**PPP4R4 – Serine/threonine-protein phosphatase 4 regulatory subunit 4, Homo sapiens**

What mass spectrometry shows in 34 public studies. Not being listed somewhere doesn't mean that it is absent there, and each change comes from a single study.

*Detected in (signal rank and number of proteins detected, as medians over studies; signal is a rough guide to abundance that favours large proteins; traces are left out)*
blastocyst; rank 580 of 5800 (1 study)
T-ALL cells; rank 1500 of 7500 (1 study)
AML blasts; rank 1500 of 5000 (1 study)
hippocampus; rank 1700 of 5300 (1 study)
CA1 region of hippocampus; rank 1800 of 5300 (1 study)
entorhinal cortex; rank 1900 of 4800 (1 study)
dentate gyrus; rank 2300 of 4900 (1 study)
hCMEC/D3 cells; rank 2200 of 3200 (1 study)
SaOS-2 cells; rank 3100 of 5400 (2 studies, 1700 to 4400)
prefrontal cortex; rank 4100 of 8500 (1 study)
lymphoma cell lines; rank 4200 of 9100 (1 study)
2-cell embryo; rank 4000 of 6100 (1 study)
white matter; rank 4300 of 6900 (1 study)
pancreatic cancer cells; rank 4300 of 6300 (1 study)
HEK293T cells; rank 5200 of 9100 (2 studies, 4600 to 5900)
HAP1 cells; rank 5300 of 8500 (3 studies, 4500 to 5900)
SEM cells; rank 5300 of 8100 (1 study)
embryonic stem cells; rank 6200 of 9000 (1 study)
HEK293 cells; rank 6400 of 9600 (2 studies, 5600 to 7300)
SK-MEL-28 cells; rank 7200 of 11000 (1 study)
1321N1 cells; rank 7500 of 11000 (1 study)

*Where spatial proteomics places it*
cytosol; NCI-H1975 cells, NCI-H727 cells

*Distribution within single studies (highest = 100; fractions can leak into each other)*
T47D cells 100, MDA-MB-157 cells 63, HCC1143 cells 60, SUM149PT cells 22, down to HCC1419 cells 17

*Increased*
day 2 vs day 0 of neuronal differentiation [H9 human embryonic stem cells differentiating into induced neurons by NGN2 induction]: 1.6× (n=2)
cisplatin-resistant vs cisplatin-sensitive [human MDA-MB-231 triple-negative breast cancer cells]: 2.2× (n=3)
temozolomide for 6 days vs untreated [human U251 glioblastoma cells under continuous temozolomide treatment]: quantified only in Day 6 (n=5)
1 mM glyoxal (48 h) vs untreated [primary human umbilical vein endothelial cells (HUVEC)]: 1.9× (n=4)

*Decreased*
L444P GCase overexpression vs empty vector [human Flp-In T-REx HEK293 cells inducibly expressing V5-FLAG-tagged GCase or empty vector]: 1.4× (n=2)
day 14 of neuronal differentiation vs undifferentiated iPSCs [human KOLF2.1J iPSCs differentiated into neurons in culture]: 4.6× (n=5)
day 21 of neuronal differentiation vs undifferentiated iPSCs [human KOLF2.1J iPSCs differentiated into neurons in culture]: 3.6× (n=5)
day 28 of neuronal differentiation vs undifferentiated iPSCs [human KOLF2.1J iPSCs differentiated into neurons in culture]: 3.1× (n=5)
RMC-7977 (168 h) vs DMSO [human PANC-1 pancreatic cancer cells]: 1.9× (n=3)
differentiated vs undifferentiated, wild type [human SH-SY5Y neuroblastoma cells]: quantified only in Undiff WT (n=3)
etoposide-resistant WERI-ETOR vs parental WERI-RB1 [human WERI-RB1 retinoblastoma cells]: quantified only in WERI-RB1 (n=5)

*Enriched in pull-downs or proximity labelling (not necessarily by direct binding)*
PRICKLE2 miniTurboID vs miniTurboID alone [streptavidin pull-downs of biotinylated proteins from human HEK293 T-REx cells expressing miniTurboID-V5]: 3.6× (n=5)
PRICKLE3 miniTurboID vs miniTurboID alone [streptavidin pull-downs of biotinylated proteins from human HEK293 T-REx cells expressing miniTurboID-V5]: 15× (n=5)

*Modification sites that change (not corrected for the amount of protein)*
S775 phosphorylation (Q6NUP7): CT45 siRNA vs control siRNA, untreated [human 59M ovarian cancer cells]: 1.7× higher (n=4)